Interferon regulatory factor 2 binding protein 2 (IRF2BP2) in Gallus gallus

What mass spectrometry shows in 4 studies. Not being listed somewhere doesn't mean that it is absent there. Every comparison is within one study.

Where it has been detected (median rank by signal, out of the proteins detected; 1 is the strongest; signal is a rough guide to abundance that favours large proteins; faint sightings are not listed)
- liver: #3300 of 5300 (1 study)
- bursa of Fabricius (Gallus gallus with Reticuloendotheliosis virus): #3400 of 5600 (1 study)
- DT40 cells: #3800 of 6100 (1 study)
- brain: #3800 of 6300 (1 study)